## Probable ferredoxin FdxC (fdxC), Mycobacterium tuberculosis [O50433]

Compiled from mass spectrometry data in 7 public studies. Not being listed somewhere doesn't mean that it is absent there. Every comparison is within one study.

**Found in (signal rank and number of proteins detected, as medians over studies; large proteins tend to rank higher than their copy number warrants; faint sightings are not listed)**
  cultured cells: no. 350 of 2100 (7 studies, 28 to 840)

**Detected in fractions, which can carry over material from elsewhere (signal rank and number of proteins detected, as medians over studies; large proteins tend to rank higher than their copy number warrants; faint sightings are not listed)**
  cultured cells, culture medium: no. 120 of 780 (1 study)

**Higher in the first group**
  acid stress pH 4.5 vs pH 6.5, in cell lysate of Mycobacterium tuberculosis clinical isolate S169 cultures: 1.6x (n=3)

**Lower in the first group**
  DETA/NO (6 h) vs untreated, in Mycobacterium tuberculosis H37Rv cultured in Middlebrook 7H9 broth: 16x (n=3)
  DETA/NO (20 h) vs untreated, in Mycobacterium tuberculosis H37Rv cultured in Middlebrook 7H9 broth: 27x (n=3)